Xenopus tropicalis gspt1 eukaryotic peptide chain release factor GTP-binding subunit ERF3A

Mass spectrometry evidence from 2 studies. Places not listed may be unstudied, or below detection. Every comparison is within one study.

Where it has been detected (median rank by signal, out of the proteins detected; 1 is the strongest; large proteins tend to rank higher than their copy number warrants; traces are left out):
- embryo; no. 610 of 1900 (1 study)
- toe tip; no. 900 of 2300 (1 study)
- toe tip with claw; no. 1300 of 2100 (1 study)

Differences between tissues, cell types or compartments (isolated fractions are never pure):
- Xenopus tropicalis | clawless outer toe tips vs back skin | 3.2x higher (n=3)